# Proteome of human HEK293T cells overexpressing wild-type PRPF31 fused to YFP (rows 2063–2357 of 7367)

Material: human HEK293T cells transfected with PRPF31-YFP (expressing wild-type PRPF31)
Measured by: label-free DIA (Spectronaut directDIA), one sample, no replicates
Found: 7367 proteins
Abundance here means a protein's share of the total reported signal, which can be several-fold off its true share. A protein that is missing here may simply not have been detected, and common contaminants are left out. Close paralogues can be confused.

rank	gene	protein name	abundance (ppm)
2063	PRAF2	PRA1 family protein 2	57
2064	CNOT2	CCR4-NOT transcription complex subunit 2	57
2065	PAK4	Serine/threonine-protein kinase PAK 4	57
2066	KPNA1	Importin subunit alpha-5	56
2067	GABPA	GA-binding protein alpha chain	56
2068	PPP2R5C	Serine/threonine-protein phosphatase 2A 56 kDa regulatory subunit gamma isoform	56
2069	PSMD9	26S proteasome non-ATPase regulatory subunit 9	56
2070	NIPSNAP1	Protein NipSnap homolog 1	56
2071	IVD	Isovaleryl-CoA dehydrogenase, mitochondrial	56
2072	TK1	Thymidine kinase, cytosolic	56
2073	MRPL13	Large ribosomal subunit protein uL13m	56
2074	SLC4A1AP	Kanadaptin	56
2075	LIG1	DNA ligase 1	56
2076	MANF	Mesencephalic astrocyte-derived neurotrophic factor	56
2077	GBF1	Golgi-specific brefeldin A-resistance guanine nucleotide exchange factor 1	56
2078	GUK1	Guanylate kinase	56
2079	SCRN1	Secernin-1	56
2080	ATP6AP1	V-type proton ATPase subunit S1	56
2081	RIOK1	Serine/threonine-protein kinase RIO1	56
2082	USP1	Ubiquitin carboxyl-terminal hydrolase 1	55
2083	RAD21	Double-strand-break repair protein rad21 homolog	55
2084	POLR2C	DNA-directed RNA polymerase II subunit RPB3	55
2085	PKN2	Serine/threonine-protein kinase N2	55
2086	STK26	Serine/threonine-protein kinase 26	55
2087	MTCH1	Mitochondrial carrier homolog 1	55
2088	UPF3B	Regulator of nonsense transcripts 3B	55
2089	HEXA	Beta-hexosaminidase subunit alpha	55
2090	WDR26	WD repeat-containing protein 26	55
2091	UBE2C	Ubiquitin-conjugating enzyme E2 C	55
2092	CCDC43	Coiled-coil domain-containing protein 43	55
2093	AP2A2	AP-2 complex subunit alpha-2	55
2094	EXOSC5	Exosome complex component RRP46	55
2095	PHF2	Lysine-specific demethylase PHF2	55
2096	CAMK1	Calcium/calmodulin-dependent protein kinase type 1	55
2097	SCML2	Sex comb on midleg-like protein 2	55
2098	FLOT1	Flotillin-1	55
2099	PPP1R8	Nuclear inhibitor of protein phosphatase 1	55
2100	GTPBP1	GTP-binding protein 1	55
2101	TRMT112	Multifunctional methyltransferase subunit TRM112-like protein	55
2102	SLX9	Ribosome biogenesis protein SLX9 homolog	55
2103	UQCR10	Cytochrome b-c1 complex subunit 9	55
2104	CTNND1	Catenin delta-1	55
2105	RAB1A	Ras-related protein Rab-1A	55
2106	CYB5R1	NADH-cytochrome b5 reductase 1	54
2107	KNTC1	Kinetochore-associated protein 1	54
2108	RNASEH2C	Ribonuclease H2 subunit C	54
2109	SNX27	Sorting nexin-27	54
2110	PSMD10	26S proteasome non-ATPase regulatory subunit 10	54
2111	SPTLC1	Serine palmitoyltransferase 1	54
2112	NDUFB4	NADH dehydrogenase [ubiquinone] 1 beta subcomplex subunit 4	54
2113	PDXK	Pyridoxal kinase	54
2114	DNTTIP2	Deoxynucleotidyltransferase terminal-interacting protein 2	54
2115	PTGES2	Prostaglandin E synthase 2	54
2116	UQCRB	Cytochrome b-c1 complex subunit 7	54
2117	UBE2Z	Ubiquitin-conjugating enzyme E2 Z	54
2118	TUBGCP2	Gamma-tubulin complex component 2	54
2119	MPC2	Mitochondrial pyruvate carrier 2	54
2120	ABCB10	ATP-binding cassette sub-family B member 10, mitochondrial	54
2121	FDXR	NADPH:adrenodoxin oxidoreductase, mitochondrial	54
2122	RSRC2	Arginine/serine-rich coiled-coil protein 2	54
2123	CC2D1A	Coiled-coil and C2 domain-containing protein 1A	54
2124	MAP1S	Microtubule-associated protein 1S	54
2125	BPNT2	Golgi-resident adenosine 3',5'-bisphosphate 3'-phosphatase	54
2126	SLC38A2	Sodium-coupled neutral amino acid symporter 2	54
2127	CTSC	Dipeptidyl peptidase 1	53
2128	WDR70	WD repeat-containing protein 70	53
2129	ALKBH5	RNA demethylase ALKBH5	53
2130	THOC5	THO complex subunit 5	53
2131	RABIF	Guanine nucleotide exchange factor MSS4	53
2132	TFIP11	Tuftelin-interacting protein 11	53
2133	OVCA2	Esterase OVCA2	53
2134	STAT3	Signal transducer and activator of transcription 3	53
2135	NELFB	Negative elongation factor B	53
2136	ARFIP1	Arfaptin-1	53
2137	UQCC1	Ubiquinol-cytochrome c reductase complex assembly factor 1	53
2138	CHAF1B	Chromatin assembly factor 1 subunit B	53
2139	NDUFA3	NADH dehydrogenase [ubiquinone] 1 alpha subcomplex subunit 3	53
2140	AP3S1	AP-3 complex subunit sigma-1	53
2141	CPSF1	Cleavage and polyadenylation specificity factor subunit 1	53
2142	LUC7L3	Luc7-like protein 3	53
2143	AAMDC	Mth938 domain-containing protein	53
2144	ERI3	ERI1 exoribonuclease 3	53
2145	GGPS1	Geranylgeranyl pyrophosphate synthase	53
2146	ADRM1	Proteasomal ubiquitin receptor ADRM1	53
2147	NCDN	Neurochondrin	53
2148	GET4	Golgi to ER traffic protein 4 homolog	53
2149	CUL5	Cullin-5	53
2150	XAB2	Pre-mRNA-splicing factor SYF1	53
2151	PEG10	Retrotransposon-derived protein PEG10	53
2152	USP10	Ubiquitin carboxyl-terminal hydrolase 10	53
2153	CPD	Carboxypeptidase D	53
2154	PALS2	Protein PALS2	53
2155	CREG1	Protein CREG1	53
2156	SMPD4	Sphingomyelin phosphodiesterase 4	53
2157	PCBP3	Poly(rC)-binding protein 3	52
2158	ACO1	Cytoplasmic aconitate hydratase	52
2159	ATL2	Atlastin-2	52
2160	RPL7L1	Ribosomal protein uL30-like	52
2161	SNX5	Sorting nexin-5	52
2162	SPTBN2	Spectrin beta chain, non-erythrocytic 2	52
2163	SKIC3	Superkiller complex protein 3	52
2164	SART1	U4/U6.U5 tri-snRNP-associated protein 1	52
2165	TOR1AIP2	Torsin-1A-interacting protein 2	52
2166	PDS5B	Sister chromatid cohesion protein PDS5 homolog B	52
2167	GORASP2	Golgi reassembly-stacking protein 2	52
2168	WRNIP1	ATPase WRNIP1	52
2169	ATP13A1	Endoplasmic reticulum transmembrane helix translocase	52
2170	RNF20	E3 ubiquitin-protein ligase BRE1A	52
2171	YME1L1	ATP-dependent zinc metalloprotease YME1L1	52
2172	TMX3	Protein disulfide-isomerase TMX3	52
2173	CLPTM1	Putative lipid scramblase CLPTM1	52
2174	LSS	Lanosterol synthase	52
2175	BTAF1	TATA-binding protein-associated factor 172	52
2176	S100A10	Protein S100-A10	52
2177	NDUFB3	NADH dehydrogenase [ubiquinone] 1 beta subcomplex subunit 3	52
2178	HMOX2	Heme oxygenase 2	52
2179	POLR2A	DNA-directed RNA polymerase II subunit RPB1	52
2180	EMC7	Endoplasmic reticulum membrane protein complex subunit 7	51
2181	THUMPD3	tRNA (guanine(6)-N(2))-methyltransferase THUMP3	51
2182	ACACA	Acetyl-CoA carboxylase 1	51
2183	CASK	Peripheral plasma membrane protein CASK	51
2184	CD81	CD81 antigen	51
2185	AARS2	Alanine--tRNA ligase, mitochondrial	51
2186	WDR5	WD repeat-containing protein 5	51
2187	GEMIN6	Gem-associated protein 6	51
2188	SLC7A5	Large neutral amino acids transporter small subunit 1	51
2189	RAP2C	Ras-related protein Rap-2c	51
2190	UBR7	Putative E3 ubiquitin-protein ligase UBR7	51
2191	GSK3A	Glycogen synthase kinase-3 alpha	51
2192	ADO	2-aminoethanethiol dioxygenase	51
2193	HDHD5	Haloacid dehalogenase-like hydrolase domain-containing 5	51
2194	LASP1	LIM and SH3 domain protein 1	51
2195	ZNF428	Zinc finger protein 428	51
2196	KIF2C	Kinesin-like protein KIF2C	51
2197	BCKDHA	2-oxoisovalerate dehydrogenase subunit alpha, mitochondrial	51
2198	NPC2	NPC intracellular cholesterol transporter 2	51
2199	GCLC	Glutamate--cysteine ligase catalytic subunit	51
2200	IQGAP2	Ras GTPase-activating-like protein IQGAP2	51
2201	TWF2	Twinfilin-2	51
2202	VPS4B	Vacuolar protein sorting-associated protein 4B	50
2203	RPRD1A	Regulation of nuclear pre-mRNA domain-containing protein 1A	50
2204	CSRP2	Cysteine and glycine-rich protein 2	50
2205	HGS	Hepatocyte growth factor-regulated tyrosine kinase substrate	50
2206	NXT1	NTF2-related export protein 1	50
2207	ANKRD17	Ankyrin repeat domain-containing protein 17	50
2208	ARPP19	cAMP-regulated phosphoprotein 19	50
2209	MRPL54	Large ribosomal subunit protein mL54	50
2210	GALNT2	Polypeptide N-acetylgalactosaminyltransferase 2	50
2211	NOL6	Nucleolar protein 6	50
2212	MRPS5	Small ribosomal subunit protein uS5m	50
2213	RABGGTB	Geranylgeranyl transferase type-2 subunit beta	50
2214	GINS4	DNA replication complex GINS protein SLD5	50
2215	FTO	Alpha-ketoglutarate-dependent dioxygenase FTO	50
2216	NCOR1	Nuclear receptor corepressor 1	50
2217	PROCR	Endothelial protein C receptor	50
2218	SIN3A	Paired amphipathic helix protein Sin3a	50
2219	EHD3	EH domain-containing protein 3	50
2220	POLDIP3	Polymerase delta-interacting protein 3	50
2221	NIFK	MKI67 FHA domain-interacting nucleolar phosphoprotein	50
2222	CD2BP2	CD2 antigen cytoplasmic tail-binding protein 2	50
2223	SPART	Spartin	50
2224	ABCF3	ATP-binding cassette sub-family F member 3	50
2225	ANK2	Ankyrin-2	50
2226	TRAPPC5	Trafficking protein particle complex subunit 5	50
2227	CLPTM1L	Lipid scramblase CLPTM1L	50
2228	MTFP1	Mitochondrial fission process protein 1	49
2229	GNPNAT1	Glucosamine 6-phosphate N-acetyltransferase	49
2230	PLBD2	Putative phospholipase B-like 2	49
2231	AUP1	Lipid droplet-regulating VLDL assembly factor AUP1	49
2232	NUP43	Nucleoporin Nup43	49
2233	NAE1	NEDD8-activating enzyme E1 regulatory subunit	49
2234	SIGMAR1	Sigma non-opioid intracellular receptor 1	49
2235	IPO11	Importin-11	49
2236	MRPS35	Small ribosomal subunit protein mS35	49
2237	DPH5	Diphthine methyl ester synthase	49
2238	BCAT2	Branched-chain-amino-acid aminotransferase, mitochondrial	49
2239	CMTR1	Cap-specific mRNA (nucleoside-2'-O-)-methyltransferase 1	49
2240	TMT1A	Thiol S-methyltransferase TMT1A	49
2241	USP16	Ubiquitin carboxyl-terminal hydrolase 16	49
2242	PLS1	Plastin-1	49
2243	ATPAF1	ATP synthase mitochondrial F1 complex assembly factor 1	49
2244	MRPL46	Large ribosomal subunit protein mL46	49
2245	POP1	Ribonucleases P/MRP protein subunit POP1	49
2246	PTPN2	Tyrosine-protein phosphatase non-receptor type 2	49
2247	PPT1	Palmitoyl-protein thioesterase 1	49
2248	BRWD3	Bromodomain and WD repeat-containing protein 3	48
2249	ATP6V1D	V-type proton ATPase subunit D	48
2250	GTF2B	Transcription initiation factor IIB	48
2251	RSU1	Ras suppressor protein 1	48
2252	GATAD2A	Transcriptional repressor p66-alpha	48
2253	ACOT9	Acyl-coenzyme A thioesterase 9, mitochondrial	48
2254	FBXO22	F-box only protein 22	48
2255	KIF23	Kinesin-like protein KIF23	48
2256	SEC24A	Protein transport protein Sec24A	48
2257	TIMM8B	Mitochondrial import inner membrane translocase subunit Tim8 B	48
2258	WDR44	WD repeat-containing protein 44	48
2259	UTP11	Probable U3 small nucleolar RNA-associated protein 11	48
2260	MYEF2	Myelin expression factor 2	48
2261	DHFR	Dihydrofolate reductase	48
2262	PPIG	Peptidyl-prolyl cis-trans isomerase G	48
2263	EPS15L1	Epidermal growth factor receptor substrate 15-like 1	48
2264	CTNNB1	Catenin beta-1	48
2265	ECD	Protein ecdysoneless homolog	48
2266	ABI1	Abl interactor 1	48
2267	ABCC4	ATP-binding cassette sub-family C member 4	48
2268	DBNL	Drebrin-like protein	48
2269	ELMOD2	ELMO domain-containing protein 2	48
2270	DPH1	2-(3-amino-3-carboxypropyl)histidine synthase subunit 1	48
2271	ACOX1	Peroxisomal acyl-coenzyme A oxidase 1	48
2272	DCTD	Deoxycytidylate deaminase	48
2273	COX7A2L	Cytochrome c oxidase subunit 7A2-like, mitochondrial	48
2274	RBM27	RNA-binding protein 27	47
2275	CD46	Membrane cofactor protein	47
2276	HACL1	2-hydroxyacyl-CoA lyase 1	47
2277	CASP8	Caspase-8	47
2278	ANKFY1	Rabankyrin-5	47
2279	MAGOH	Protein mago nashi homolog	47
2280	AACS	Acetoacetyl-CoA synthetase	47
2281	NIF3L1	NIF3-like protein 1	47
2282	ATP6V0D1	V-type proton ATPase subunit d 1	47
2283	CFDP1	Craniofacial development protein 1	47
2284	FMR1	Fragile X messenger ribonucleoprotein 1	47
2285	BCS1L	Mitochondrial chaperone BCS1	47
2286	SLC35B2	Adenosine 3'-phospho 5'-phosphosulfate transporter 1	47
2287	CDC123	Translation initiation factor eIF2 assembly protein	47
2288	PPM1A	Protein phosphatase 1A	47
2289	VPS28	Vacuolar protein sorting-associated protein 28 homolog	47
2290	PYCR2	Pyrroline-5-carboxylate reductase 2	47
2291	PPWD1	Peptidylprolyl isomerase domain and WD repeat-containing protein 1	47
2292	LIN28B	Protein lin-28 homolog B	47
2293	ALDH16A1	Aldehyde dehydrogenase family 16 member A1	47
2294	FAM98A	Protein FAM98A	47
2295	NUDCD1	NudC domain-containing protein 1	47
2296	ROCK2	Rho-associated protein kinase 2	47
2297	GTF3C1	General transcription factor 3C polypeptide 1	47
2298	HDGFL2	Hepatoma-derived growth factor-related protein 2	47
2299	NUDT4B	Diphosphoinositol polyphosphate phosphohydrolase NUDT4B	47
2300	KTN1	Kinectin	47
2301	ATP6V1C1	V-type proton ATPase subunit C 1	47
2302	TERF2IP	Telomeric repeat-binding factor 2-interacting protein 1	47
2303	MRPS21	Small ribosomal subunit protein bS21m	47
2304	ALG8	Dolichyl pyrophosphate Glc1Man9GlcNAc2 alpha-1,3-glucosyltransferase	47
2305	CNOT10	CCR4-NOT transcription complex subunit 10	47
2306	QTRT1	Queuine tRNA-ribosyltransferase catalytic subunit 1	46
2307	CDC27	Cell division cycle protein 27 homolog	46
2308	MOB4	MOB-like protein phocein	46
2309	SAR1B	Small COPII coat GTPase SAR1B	46
2310	TIMM29	Mitochondrial import inner membrane translocase subunit Tim29	46
2311	BCAS2	Pre-mRNA-splicing factor SPF27	46
2312	TRNT1	CCA tRNA nucleotidyltransferase 1, mitochondrial	46
2313	TRUB1	Pseudouridylate synthase TRUB1	46
2314	NAPG	Gamma-soluble NSF attachment protein	46
2315	MACROH2A2	Core histone macro-H2A.2	46
2316	UTP6	U3 small nucleolar RNA-associated protein 6 homolog	46
2317	LEO1	RNA polymerase-associated protein LEO1	46
2318	C11orf54	Ester hydrolase C11orf54	46
2319	AARSD1	Alanyl-tRNA editing protein Aarsd1	46
2320	FUS	RNA-binding protein FUS	46
2321	PDHX	Pyruvate dehydrogenase protein X component, mitochondrial	46
2322	NUP214	Nuclear pore complex protein Nup214	46
2323	USP24	Ubiquitin carboxyl-terminal hydrolase 24	46
2324	VPS4A	Vacuolar protein sorting-associated protein 4A	46
2325	ASAH1	Acid ceramidase	46
2326	MRM3	rRNA methyltransferase 3, mitochondrial	46
2327	RP2	Protein XRP2	46
2328	HSP90AA4P	Putative heat shock protein HSP 90-alpha A4	46
2329	PPP6R3	Serine/threonine-protein phosphatase 6 regulatory subunit 3	46
2330	P3H1	Prolyl 3-hydroxylase 1	46
2331	CIAO2B	Cytosolic iron-sulfur assembly component 2B	46
2332	ACADSB	Short/branched chain specific acyl-CoA dehydrogenase, mitochondrial	46
2333	ATP5MJ	ATP synthase F(0) complex subunit j, mitochondrial	46
2334	POLR1A	DNA-directed RNA polymerase I subunit RPA1	45
2335	SF1	Splicing factor 1	45
2336	TARS2	Threonine--tRNA ligase, mitochondrial	45
2337	NACC1	Nucleus accumbens-associated protein 1	45
2338	VAMP3	Vesicle-associated membrane protein 3	45
2339	CHTOP	Chromatin target of PRMT1 protein	45
2340	MRPL4	Large ribosomal subunit protein uL4m	45
2341	FLII	Protein flightless-1 homolog	45
2342	FANCD2	Fanconi anemia group D2 protein	45
2343	HLCS	Biotin--protein ligase	45
2344	TOR1AIP1	Torsin-1A-interacting protein 1	45
2345	AKAP8	A-kinase anchor protein 8	45
2346	DPP9	Dipeptidyl peptidase 9	45
2347	EMC8	ER membrane protein complex subunit 8	45
2348	SUCLG2	Succinate--CoA ligase [GDP-forming] subunit beta, mitochondrial	45
2349	UGDH	UDP-glucose 6-dehydrogenase	45
2350	CWC15	Spliceosome-associated protein CWC15 homolog	45
2351	PDXP	Chronophin	45
2352	BCL7A	B-cell CLL/lymphoma 7 protein family member A	45
2353	TRMT6	tRNA (adenine(58)-N(1))-methyltransferase non-catalytic subunit TRM6	45
2354	NUBP2	Cytosolic Fe-S cluster assembly factor NUBP2	45
2355	PREB	Guanine nucleotide-exchange factor SEC12	45
2356	POGLUT2	Protein O-glucosyltransferase 2	45
2357	PBRM1	Protein polybromo-1	45